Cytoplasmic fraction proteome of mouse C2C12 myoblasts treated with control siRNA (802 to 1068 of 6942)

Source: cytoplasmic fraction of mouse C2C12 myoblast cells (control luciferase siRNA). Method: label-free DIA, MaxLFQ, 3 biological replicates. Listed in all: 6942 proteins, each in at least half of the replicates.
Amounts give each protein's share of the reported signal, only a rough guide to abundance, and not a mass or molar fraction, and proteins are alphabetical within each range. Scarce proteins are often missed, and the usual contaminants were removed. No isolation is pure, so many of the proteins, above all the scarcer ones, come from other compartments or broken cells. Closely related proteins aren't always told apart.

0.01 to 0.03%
RIKEN cDNA 1700037H04 gene (1700037H04Rik) [F8WIU1]
ATP-binding cassette sub-family B member 6 (Abcb6) [Q9DC29] [annotated in: cell membrane and mitochondrion]
ATP-binding cassette sub-family E member 1 (Abce1) [P61222] [annotated in: cytoplasm and mitochondrion]
ATP-binding cassette sub-family F member 1 (Abcf1) [Q6P542] [annotated in: cytoplasm and nucleus]
Short-chain specific acyl-CoA dehydrogenase, mitochondrial (Acads) [Q07417] [annotated in: mitochondrion]
Golgi resident protein GCP60 (Acbd3) [Q8BMP6] [annotated in: Golgi and mitochondrion]
Acyl-coenzyme A thioesterase 9, mitochondrial (Acot9) [Q9R0X4] [annotated in: mitochondrion]
Long-chain-fatty-acid--CoA ligase 4 (Acsl4) [Q9QUJ7] [annotated in: mitochondrion and peroxisome]
Alpha-centractin (Actr1a) [P61164] [annotated in: cytoplasm and cytoskeleton]
Alcohol dehydrogenase class-3 (Adh5) [P28474] [annotated in: cytoplasm]
Adenosine kinase (Adk) [P55264] [annotated in: nucleus and cytoplasm]
Adenylosuccinate lyase (Adsl) [P54822]
S-adenosylhomocysteine hydrolase-like protein 1 (Ahcyl1) [Q80SW1] [annotated in: endoplasmic reticulum and cytoplasm]
Apoptosis-inducing factor 1, mitochondrial (Aifm1) [Q9Z0X1] [annotated in: mitochondrion and cytoplasm]
CD166 antigen (Alcam) [Q61490] [annotated in: cell membrane and cell projection]
THO complex subunit 4 (Alyref) [O08583] [annotated in: nucleus and cytoplasm]
AP-2 complex subunit alpha-1 (Ap2a1) [P17426] [annotated in: cell membrane and membrane]
AP-2 complex subunit alpha-2 (Ap2a2) [P17427] [annotated in: cell membrane and membrane]
AP-2 complex subunit mu (Ap2m1) [P84091] [annotated in: cell membrane and membrane]
Apoptosis inhibitor 5 (Api5) [O35841] [annotated in: nucleus and cytoplasm]
Arf-GAP with Rho-GAP domain, ANK repeat and PH domain-containing protein 1 (Arap1) [Q4LDD4] [annotated in: cytoplasm and Golgi]
ADP-ribosylation factor GTPase-activating protein 3 (Arfgap3) [Q9D8S3] [annotated in: cytoplasm and Golgi]
Arfaptin-1 (Arfip1) [G5E8V9] [annotated in: Golgi]
Rho guanine nucleotide exchange factor 2 (Arhgef2) [Q60875] [annotated in: cytoplasm and cytoskeleton]
ADP-ribosylation factor-like protein 3 (Arl3) [Q9WUL7] [annotated in: Golgi and cytoplasm]
Acid ceramidase (Asah1) [Q9WV54] [annotated in: lysosome and secreted]
Aspartyl/asparaginyl beta-hydroxylase (Asph) [Q8BSY0] [annotated in: endoplasmic reticulum and sarcoplasmic reticulum membrane]
Atlastin-3 (Atl3) [Q91YH5] [annotated in: endoplasmic reticulum]
V-type proton ATPase catalytic subunit A (Atp6v1a) [P50516] [annotated in: cytoplasm and cytosol]
Apoptosis regulator BAX (Bax) [Q07813] [annotated in: mitochondrion and cytoplasm]
Biglycan (Bgn) [P28653] [annotated in: secreted and extracellular space]
Biliverdin reductase A (Blvra) [Q9CY64] [annotated in: cytoplasm and cytosol]
Transcription factor BTF3 (Btf3) [Q64152] [annotated in: cytoplasm and nucleus]
Carbonic anhydrase 13 (Ca13) [Q9D6N1]
Carbonic anhydrase 3 (Ca3) [P16015] [annotated in: cytoplasm]
Calcium/calmodulin-dependent protein kinase type II subunit delta (Camk2d) [Q6PHZ2] [annotated in: cell membrane and sarcolemma]
Calpain-1 catalytic subunit (Capn1) [O35350] [annotated in: cytoplasm and cell membrane]
Calcium-regulated heat stable protein 1 (Carhsp1) [Q9CR86] [annotated in: cytoplasm and p-body]
Caveolae-associated protein 1 (Cavin1) [O54724] [annotated in: membrane and caveola]
Carbonyl reductase [NADPH] 1 (Cbr1) [P48758] [annotated in: cytoplasm]
CD63 antigen (Cd63) [P41731] [annotated in: cell membrane and lysosome]
Ceramide synthase 2 (Cers2) [Q924Z4] [annotated in: endoplasmic reticulum]
Anamorsin (Ciapin1) [Q8WTY4] [annotated in: cytoplasm and nucleus]
CLIP-associating protein 1 (Clasp1) [Q80TV8] [annotated in: cytoplasm and cytoskeleton]
Protein canopy homolog 2 (Cnpy2) [Q9QXT0] [annotated in: endoplasmic reticulum]
Catechol O-methyltransferase (Comt) [O88587] [annotated in: cytoplasm and cell membrane]
COP9 signalosome complex subunit 2 (Cops2) [P61202] [annotated in: cytoplasm and nucleus]
COP9 signalosome complex subunit 3 (Cops3) [O88543] [annotated in: cytoplasm and nucleus]
COP9 signalosome complex subunit 4 (Cops4) [O88544] [annotated in: cytoplasm and nucleus]
Coactosin-like protein (Cotl1) [Q9CQI6] [annotated in: cytoplasm and cytoskeleton]
Cleavage and polyadenylation specificity factor subunit 6 (Cpsf6) [Q6NVF9] [annotated in: nucleus and nucleoplasm]
Adapter molecule crk (Crk) [Q64010] [annotated in: cytoplasm and cell membrane]
Casein kinase II subunit alpha' (Csnk2a2) [O54833] [annotated in: nucleus and cytoplasm]
Casein kinase II subunit beta (Csnk2b) [P67871] [annotated in: nucleus]
Beta-catenin-like protein 1 (Ctnnbl1) [Q9CWL8] [annotated in: nucleus]
CTP synthase 1 (Ctps1) [P70698] [annotated in: cytoplasm and cytosol]
Cytoplasmic FMR1-interacting protein 1 (Cyfip1) [Q7TMB8] [annotated in: cytoplasm and perinuclear region]
Disabled homolog 2 (Dab2) [P98078] [annotated in: cytoplasmic vesicle and clathrin-coated vesicle membrane]
Dolichyl-diphosphooligosaccharide--protein glycosyltransferase subunit DAD1 (Dad1) [P61804] [annotated in: endoplasmic reticulum]
DAZ-associated protein 1 (Dazap1) [Q9JII5] [annotated in: cytoplasm and nucleus]
Dephospho-CoA kinase domain-containing protein (Dcakd) [Q8BHC4]
m7GpppX diphosphatase (Dcps) [Q9DAR7] [annotated in: cytoplasm and nucleus]
Probable ATP-dependent RNA helicase DDX17 (Ddx17) [Q501J6] [annotated in: nucleus and nucleolus]
2,4-dienoyl-CoA reductase [(3E)-enoyl-CoA-producing], mitochondrial (Decr1) [Q9CQ62] [annotated in: mitochondrion]
Sphingolipid delta(4)-desaturase DES1 (Degs1) [O09005] [annotated in: mitochondrion and endoplasmic reticulum]
Protein DEK (Dek) [Q7TNV0] [annotated in: nucleus]
Desmin (Des) [P31001] [annotated in: cytoplasm and myofibril]
DnaJ homolog subfamily B member 4 (Dnajb4) [Q9D832] [annotated in: cytoplasm and cell membrane]
Dynamin-1-like protein (Dnm1l) [Q8K1M6] [annotated in: cytoplasm and cytosol]
Dynamin-2 (Dnm2) [P39054] [annotated in: cytoplasm and cytoskeleton]
Developmentally-regulated GTP-binding protein 2 (Drg2) [Q9QXB9] [annotated in: nucleus and cytoplasm]
Cytoplasmic dynein 1 light intermediate chain 1 (Dync1li1) [Q8R1Q8] [annotated in: cytoplasm and chromosome]
Cytoplasmic dynein 1 light intermediate chain 2 (Dync1li2) [Q6PDL0] [annotated in: cytoplasm and cytoskeleton]
Enoyl-CoA hydratase, mitochondrial (Echs1) [Q8BH95] [annotated in: mitochondrion]
Eukaryotic translation initiation factor 1 (Eif1) [P48024] [annotated in: cytoplasm]
Eukaryotic translation initiation factor 2A (Eif2a) [Q8BJW6]
Eukaryotic translation initiation factor 2B, subunit 3 (Eif2b3) [B1AUN2]
Eukaryotic translation initiation factor 3 subunit K (Eif3k) [Q9DBZ5] [annotated in: nucleus and cytoplasm]
Eukaryotic translation initiation factor 4 gamma 3 (Eif4g3) [Q80XI3]
ELAV-like protein 1 (Elavl1) [P70372] [annotated in: cytoplasm and nucleus]
Band 4.1-like protein 2 (Epb41l2) [O70318] [annotated in: cytoplasm and cytoskeleton]
Epoxide hydrolase 1 (Ephx1) [Q9D379] [annotated in: microsome membrane and endoplasmic reticulum]
Extended synaptotagmin-2 (Esyt2) [Q3TZZ7] [annotated in: cell membrane and endoplasmic reticulum]
RNA-binding protein EWS (Ewsr1) [Q61545] [annotated in: nucleus and cytoplasm]
Constitutive coactivator of PPAR-gamma-like protein 1 (FAM120A) [Q6A0A9] [annotated in: cytoplasm and cell membrane]
Protein FAM98B (Fam98b) [Q80VD1] [annotated in: nucleus and cytoplasm]
Phenylalanine--tRNA ligase alpha subunit (Farsa) [Q8C0C7] [annotated in: cytoplasm]
Four and a half LIM domains protein 1 (Fhl1) [P97447] [annotated in: cytoplasm and nucleus]
FH1/FH2 domain-containing protein 1 (Fhod1) [Q6P9Q4] [annotated in: cytoplasm and cytosol]
Peptidyl-prolyl cis-trans isomerase FKBP9 (Fkbp9) [Q9Z247] [annotated in: endoplasmic reticulum]
FUN14 domain-containing protein 2 (Fundc2) [Q9D6K8] [annotated in: mitochondrion and nucleus]
Ras GTPase-activating protein-binding protein 2 (G3bp2) [P97379] [annotated in: cytoplasm and stress granule]
Guanidinoacetate N-methyltransferase (Gamt) [O35969] [annotated in: cell projection and microvillus]
GTPase-activating protein and VPS9 domain-containing protein 1 (Gapvd1) [Q6PAR5] [annotated in: membrane and endosome]
Trifunctional purine biosynthetic protein adenosine-3 (Gart) [Q64737]
Rab GDP dissociation inhibitor alpha (Gdi1) [P50396] [annotated in: cytoplasm and Golgi]
Glyoxalase domain-containing protein 4 (Glod4) [Q9CPV4] [annotated in: mitochondrion]
Glutaredoxin-1 (Glrx) [Q9QUH0] [annotated in: cytoplasm]
Guanine nucleotide-binding protein G(I)/G(S)/G(T) subunit beta-1 (Gnb1) [P62874]
Golgi reassembly-stacking protein 2 (Gorasp2) [Q99JX3] [annotated in: Golgi and endoplasmic reticulum]
Glyoxylate reductase/hydroxypyruvate reductase (Grhpr) [Q91Z53]
GTP-binding protein 1 (Gtpbp1) [O08582] [annotated in: cytoplasm]
Histone H2A type 1-B (H2ac4/H2ac25/Hist1h2af/…) [C0HKE1] [annotated in: nucleus and chromosome]
Histone H3.3C (H3-5/H3c1/H3c2/…) [P02301] [annotated in: nucleus and chromosome]
Hepatoma-derived growth factor-related protein 2 (Hdgfl2) [Q3UMU9] [annotated in: cytoplasm and nucleus]
HEAT repeat-containing protein 3 (Heatr3) [Q8BQM4]
Beta-hexosaminidase subunit beta (Hexb) [P20060] [annotated in: lysosome and cytoplasmic vesicle]
Huntingtin-interacting protein 1-related protein (Hip1r) [Q9JKY5] [annotated in: cytoplasm and perinuclear region]
3-hydroxyacyl-CoA dehydrogenase type-2 (Hsd17b10) [O08756] [annotated in: mitochondrion]
Peroxisomal multifunctional enzyme type 2 (Hsd17b4) [P51660] [annotated in: peroxisome]
Heat shock-related 70 kDa protein 2 (Hspa2) [P17156] [annotated in: cytoplasm and cytoskeleton]
Isocitrate dehydrogenase (Idh3b) [Q91VA7]
Isopentenyl-diphosphate Delta-isomerase 1 (Idi1) [P58044] [annotated in: peroxisome]
Interferon-induced transmembrane protein 3 (Ifitm3) [Q9CQW9] [annotated in: cell membrane and late endosome membrane]
Importin-4 (Ipo4) [Q8VI75] [annotated in: cytoplasm and nucleus]
Importin-7 (Ipo7) [Q9EPL8] [annotated in: cytoplasm and nucleus]
Importin-9 (Ipo9) [Q91YE6] [annotated in: cytoplasm and nucleus]
Integrin alpha-7 (Itga7) [Q61738] [annotated in: membrane]
Integrin alpha-V (Itgav) [P43406] [annotated in: cell membrane and cell junction]
Junction plakoglobin (Jup) [Q02257] [annotated in: cell junction and adherens junction]
KN motif and ankyrin repeat domain-containing protein 2 (Kank2) [Q8BX02] [annotated in: cytoplasm and mitochondrion]
Importin subunit alpha-4 (Kpna3) [O35344] [annotated in: cytoplasm and nucleus]
Cytosol aminopeptidase (Lap3) [Q9CPY7] [annotated in: cytoplasm]
Protein ERGIC-53 (Lman1) [Q9D0F3] [annotated in: endoplasmic reticulum and Golgi]
Vesicular integral-membrane protein VIP36 (Lman2) [Q9DBH5] [annotated in: Golgi]
Lon protease homolog, mitochondrial (Lonp1) [Q8CGK3] [annotated in: mitochondrion]
Alpha-2-macroglobulin receptor-associated protein (Lrpap1) [P55302] [annotated in: rough endoplasmic reticulum lumen and endoplasmic reticulum]
Leucine-rich PPR motif-containing protein, mitochondrial (Lrpprc) [Q6PB66] [annotated in: mitochondrion and nucleus]
U6 snRNA-associated Sm-like protein LSm2 (Lsm2) [O35900] [annotated in: nucleus]
Tyrosine-protein kinase Lyn (Lyn) [P25911] [annotated in: cell membrane and nucleus]
Mitotic spindle assembly checkpoint protein MAD2A (Mad2l1) [Q9Z1B5] [annotated in: nucleus and chromosome]
Protein mago nashi homolog (Magoh/Magohb) [P61327] [annotated in: nucleus and cytoplasm]
Alpha-mannosidase 2 (Man2a1) [P27046] [annotated in: Golgi]
Mitogen-activated protein kinase 14 (Mapk14) [P47811] [annotated in: cytoplasm and nucleus]
Microtubule-associated protein RP/EB family member 1 (Mapre1) [Q61166] [annotated in: cytoplasm and cytoskeleton]
Myristoylated alanine-rich C-kinase substrate (Marcks) [P26645] [annotated in: cell membrane and cytoplasm]
Methionine--tRNA ligase, cytoplasmic (Mars1) [Q68FL6] [annotated in: cytoplasm and cytosol]
S-adenosylmethionine synthase isoform type-2 (Mat2a) [Q3THS6]
Muscleblind-like protein 2 (Mbnl2) [Q8C181] [annotated in: nucleus and cytoplasm]
DNA replication licensing factor MCM4 (Mcm4) [P49717] [annotated in: nucleus and chromosome]
DNA replication licensing factor MCM7 (Mcm7) [Q61881] [annotated in: nucleus and chromosome]
Malignant T-cell-amplified sequence 1 (Mcts1) [Q9DB27] [annotated in: cytoplasm]
NADP-dependent malic enzyme (Me1) [P06801] [annotated in: cytoplasm]
55 kDa erythrocyte membrane protein (Mpp1) [P70290] [annotated in: cell membrane and cell projection]
Myeloid-derived growth factor (Mydgf) [Q9CPT4] [annotated in: secreted and endoplasmic reticulum]
N-alpha-acetyltransferase 15, NatA auxiliary subunit (Naa15) [Q80UM3] [annotated in: cytoplasm and nucleus]
N-alpha-acetyltransferase 25, NatB auxiliary subunit (Naa25) [Q8BWZ3] [annotated in: cytoplasm]
Alpha-soluble NSF attachment protein (Napa) [Q9DB05] [annotated in: cell membrane]
Neural cell adhesion molecule 1 (Ncam1) [P13595] [annotated in: cell membrane]
Nck-associated protein 1 (Nckap1) [P28660] [annotated in: cell membrane and cell projection]
NADH dehydrogenase [ubiquinone] 1 alpha subcomplex subunit 13 (Ndufa13) [Q9ERS2] [annotated in: mitochondrion and nucleus]
Cytochrome c oxidase subunit NDUFA4 (Ndufa4) [Q62425] [annotated in: mitochondrion]
Serine/threonine-protein kinase Nek7 (Nek7) [Q9ES74] [annotated in: nucleus and cytoplasm]
Nardilysin (Nrdc) [Q8BHG1] [annotated in: mitochondrion and cell projection]
Vesicle-fusing ATPase (Nsf) [P46460] [annotated in: cytoplasm]
RNA cytosine C(5)-methyltransferase NSUN2 (Nsun2) [Q1HFZ0] [annotated in: nucleus and nucleolus]
ADP-sugar pyrophosphatase (Nudt5) [Q9JKX6] [annotated in: nucleus]
Nuclear pore complex protein Nup93 (Nup93) [Q8BJ71] [annotated in: nucleus and nuclear pore complex]
Nucleoredoxin (Nxn) [P97346] [annotated in: cytoplasm and cytosol]
Polyadenylate-binding protein (Pabpc4) [Q6PHQ9]
Serine/threonine-protein kinase PAK 1 (Pak1) [O88643] [annotated in: cytoplasm and cell junction]
Palladin (Palld) [Q9ET54] [annotated in: cytoplasm and cytoskeleton]
Bifunctional 3'-phosphoadenosine 5'-phosphosulfate synthase 1 (Papss1) [Q60967]
Protein-L-isoaspartate(D-aspartate) O-methyltransferase (Pcmt1) [P23506] [annotated in: cytoplasm and cytosol]
PDZ and LIM domain protein 7 (Pdlim7) [Q3TJD7] [annotated in: cytoplasm and cytoskeleton]
Phosphoglucomutase-1 (Pgm1) [Q9D0F9] [annotated in: cytoplasm]
Phosphopentomutase (Pgm2) [Q7TSV4] [annotated in: cytoplasm and cytosol]
Presequence protease, mitochondrial (Pitrm1) [Q8K411] [annotated in: mitochondrion]
1-phosphatidylinositol 4,5-bisphosphate phosphodiesterase beta-3 (Plcb3) [P51432] [annotated in: cytoplasm and membrane]
Purine nucleoside phosphorylase (Pnp) [P23492] [annotated in: cytoplasm]
Protein phosphatase 1G (Ppm1g) [Q61074] [annotated in: nucleus and membrane]
Protein phosphatase 1 regulatory subunit 7 (Ppp1r7) [Q3UM45] [annotated in: nucleus]
Serine/threonine-protein phosphatase 2A catalytic subunit alpha isoform (Ppp2ca) [P63330] [annotated in: cytoplasm and nucleus]
Peroxiredoxin-4 (Prdx4) [O08807] [annotated in: cytoplasm and endoplasmic reticulum]
5'-AMP-activated protein kinase catalytic subunit alpha-1 (Prkaa1) [Q5EG47] [annotated in: cytoplasm and nucleus]
5'-AMP-activated protein kinase subunit gamma-1 (Prkag1) [O54950]
Ribose-phosphate pyrophosphokinase 2 (Prps2) [Q9CS42]
Proteasome subunit beta type-7 (Psmb7) [P70195] [annotated in: cytoplasm and nucleus]
Proteasome activator complex subunit 3 (Psme3) [P61290] [annotated in: nucleus and cytoplasm]
Paraspeckle component 1 (Pspc1) [Q8R326] [annotated in: nucleus and nucleolus]
Polypyrimidine tract-binding protein 2 (Ptbp2) [Q91Z31] [annotated in: nucleus]
Poly(U)-binding-splicing factor PUF60 (Puf60) [Q3UEB3] [annotated in: nucleus]
Pyrroline-5-carboxylate reductase 2 (Pycr2) [Q922Q4] [annotated in: cytoplasm and mitochondrion]
Dihydropteridine reductase (Qdpr) [Q8BVI4]
Ras-related protein Rab-14 (Rab14) [Q91V41] [annotated in: recycling endosome and early endosome membrane]
Ras-related protein Rab-31 (Rab31) [Q921E2] [annotated in: early endosome and Golgi]
Ras-related protein Rab-35 (Rab35) [Q6PHN9] [annotated in: cell membrane and membrane]
Ras-related protein Ral-A (Rala) [P63321] [annotated in: cell membrane and cleavage furrow]
Ras-related protein Ral-B (Ralb) [Q9JIW9] [annotated in: cell membrane and midbody]
Rap1 GTPase-GDP dissociation stimulator 1 (Rap1gds1) [E9Q912] [annotated in: cytoplasm and cytosol]
RAS p21 protein activator 1 (Rasa1) [E9PYG6]
RNA-binding protein 8A (Rbm8a) [Q9CWZ3] [annotated in: nucleus and cytoplasm]
Radixin (Rdx) [P26043] [annotated in: cell membrane and cytoplasm]
Receptor expression-enhancing protein 5 (Reep5) [Q60870] [annotated in: endoplasmic reticulum and sarcoplasmic reticulum membrane]
Replication factor C subunit 3 (Rfc3) [Q8R323] [annotated in: nucleus]
Replication factor C subunit 5 (Rfc5) [Q9D0F6] [annotated in: nucleus]
RNA-binding protein Ro60 (RO60) [O08848] [annotated in: cytoplasm]
Rho-associated protein kinase 2 (Rock2) [P70336] [annotated in: cytoplasm and cell membrane]
Replication protein A 70 kDa DNA-binding subunit (Rpa1) [Q8VEE4] [annotated in: nucleus and pml body]
Ribonucleoside-diphosphate reductase large subunit (Rrm1) [P07742] [annotated in: cytoplasm]
Ribonucleoside-diphosphate reductase subunit M2 (Rrm2) [P11157] [annotated in: cytoplasm and nucleus]
RNA transcription, translation and transport factor protein (RTRAF) [Q9CQE8] [annotated in: nucleus and cytoplasm]
RuvB-like 2 (Ruvbl2) [Q9WTM5] [annotated in: nucleus and nucleoplasm]
Deoxynucleoside triphosphate triphosphohydrolase SAMHD1 (Samhd1) [Q60710] [annotated in: nucleus and chromosome]
SAP domain-containing ribonucleoprotein (Sarnp) [Q9D1J3] [annotated in: nucleus]
Ribosome maturation protein SBDS (Sbds) [P70122] [annotated in: cytoplasm and nucleus]
Lysosome membrane protein 2 (Scarb2) [O35114] [annotated in: lysosome]
Secernin-1 (Scrn1) [Q9CZC8] [annotated in: cytoplasm]
Succinate dehydrogenase [ubiquinone] flavoprotein subunit, mitochondrial (Sdha) [Q8K2B3] [annotated in: mitochondrion]
Signal peptidase complex catalytic subunit SEC11A (Sec11a) [Q9R0P6] [annotated in: endoplasmic reticulum]
Vesicle-trafficking protein SEC22b (Sec22b) [O08547] [annotated in: endoplasmic reticulum and Golgi]
Protein transport protein Sec23A (Sec23a) [Q01405] [annotated in: cytoplasmic vesicle and copii-coated vesicle membrane]
Protein transport protein Sec23B (Sec23b) [Q9D662] [annotated in: cytoplasmic vesicle and copii-coated vesicle membrane]
Sec24-related gene family, member C (S. cerevisiae) (Sec24c) [A0A286YDI8]
Splicing factor 1 (Sf1) [Q64213] [annotated in: nucleus]
Adapter Sh3bgrl (Sh3bgrl) [Q9JJU8] [annotated in: cytoplasm and cytosol]
Endophilin-A2 (Sh3gl1) [Q62419] [annotated in: cytoplasm and early endosome membrane]
Amino acid transporter heavy chain SLC3A2 (Slc3a2) [P10852] [annotated in: apical cell membrane and cell membrane]
Mothers against decapentaplegic homolog 2 (Smad2) [Q62432] [annotated in: cytoplasm and nucleus]
Structural maintenance of chromosomes protein 2 (Smc2) [Q8CG48] [annotated in: nucleus and cytoplasm]
Structural maintenance of chromosomes protein 4 (Smc4) [Q8CG47] [annotated in: nucleus and cytoplasm]
U1 small nuclear ribonucleoprotein A (Snrpa) [Q62189] [annotated in: nucleus]
Sorting nexin-1 (Snx1) [Q9WV80] [annotated in: endosome membrane and Golgi]
Sorting nexin-12 (Snx12) [O70493] [annotated in: membrane]
Sorting nexin-5 (Snx5) [Q9D8U8] [annotated in: endosome and early endosome]
Signal recognition particle subunit SRP72 (Srp72) [F8VQC1]
Serine/arginine-rich splicing factor 5 (Srsf5) [O35326] [annotated in: nucleus]
Serine/arginine-rich splicing factor 7 (Srsf7) [Q8BL97] [annotated in: nucleus and cytoplasm]
Small ubiquitin-related modifier 2 (Sumo2) [P61957] [annotated in: nucleus and pml body]
FACT complex subunit SPT16 (Supt16h) [Q920B9] [annotated in: nucleus and chromosome]
Synaptophysin-like protein 1 (Sypl1) [O09117] [annotated in: cytoplasmic vesicle membrane and melanosome]
Transgelin (Tagln) [P37804] [annotated in: cytoplasm]
Tubulin-folding cofactor B (Tbcb) [Q9D1E6] [annotated in: cytoplasm and cytoskeleton]
Transcription elongation factor A protein 1 (Tcea1) [P10711] [annotated in: nucleus]
Testin (Tes) [P47226] [annotated in: cytoplasm and cell junction]
TFG protein (Tfg) [Q9Z1A1]
Transferrin receptor protein 1 (Tfrc) [Q62351] [annotated in: cell membrane and melanosome]
Thimet oligopeptidase (Thop1) [Q8C1A5] [annotated in: cytoplasm]
TIP41-like protein (Tiprl) [Q8BH58] [annotated in: cytoplasm]
Transmembrane emp24 domain-containing protein 2 (Tmed2) [Q9R0Q3] [annotated in: cytoplasmic vesicle membrane and cytoplasmic vesicle]
Transmembrane emp24 domain-containing protein 5 (Tmed5) [Q9CXE7] [annotated in: endoplasmic reticulum and Golgi]
Tropomodulin-3 (Tmod3) [Q9JHJ0] [annotated in: cytoplasm and cytoskeleton]
182 kDa tankyrase-1-binding protein (Tnks1bp1) [P58871] [annotated in: nucleus and cytoplasm]
Transportin-2 (Tnpo2) [Q99LG2] [annotated in: cytoplasm and nucleus]
Transportin-3 (Tnpo3) [Q6P2B1] [annotated in: nucleus and cytoplasm]
Mitochondrial import receptor subunit TOM34 (Tomm34) [Q9CYG7] [annotated in: cytoplasm and mitochondrion]
DNA topoisomerase 1 (Top1) [Q04750] [annotated in: nucleus and nucleolus]
Tumor protein D54 (Tpd52l2) [Q9CYZ2]
Tumor susceptibility gene 101 protein (Tsg101) [Q61187] [annotated in: cytoplasm and early endosome membrane]
Twinfilin-1 (Twf1) [Q91YR1] [annotated in: cytoplasm and cytoskeleton]
Ubiquitin-associated protein 2-like (Ubap2l) [Q80X50] [annotated in: nucleus and chromosome]
Ubiquitin-conjugating enzyme E2 D1 (Ube2d1) [P61080] [annotated in: cytoplasm]
E3 ubiquitin-protein ligase UBR4 (Ubr4) [A2AN08] [annotated in: cytoplasm and cytoskeleton]
Ubiquitin carboxyl-terminal hydrolase isozyme L3 (Uchl3) [Q9JKB1] [annotated in: cytoplasm]
Ubiquitin carboxyl-terminal hydrolase isozyme L5 (Uchl5) [Q9WUP7] [annotated in: cytoplasm and nucleus]
Uroporphyrinogen decarboxylase (Urod) [P70697] [annotated in: cytoplasm and cytosol]
General vesicular transport factor p115 (Uso1) [Q9Z1Z0] [annotated in: cytoplasm and cytosol]
Ubiquitin carboxyl-terminal hydrolase 47 (Usp47) [Q8BY87] [annotated in: cytoplasm]
Ubiquitin carboxyl-terminal hydrolase 9X (Usp9x) [P70398] [annotated in: cytoplasm and cytosol]
Vesicle-associated membrane protein-associated protein A (Vapa) [Q9WV55] [annotated in: endoplasmic reticulum and cell membrane]
Vesicle-associated membrane protein-associated protein B (Vapb) [Q9QY76] [annotated in: endoplasmic reticulum]
Vacuolar protein sorting-associated protein 4B (Vps4b) [P46467] [annotated in: late endosome membrane]
Tryptophan--tRNA ligase, cytoplasmic (Wars1) [P32921] [annotated in: cytoplasm]
Exportin-1 (Xpo1) [Q6P5F9] [annotated in: cytoplasm and nucleus]
X-ray repair cross-complementing protein 5 (Xrcc5) [P27641] [annotated in: nucleus and nucleolus]
YTH domain-containing family protein 3 (Ythdf3) [Q8BYK6] [annotated in: cytoplasm and cytosol]
BUB3-interacting and GLEBS motif-containing protein ZNF207 (Znf207) [Q9JMD0] [annotated in: nucleus and chromosome]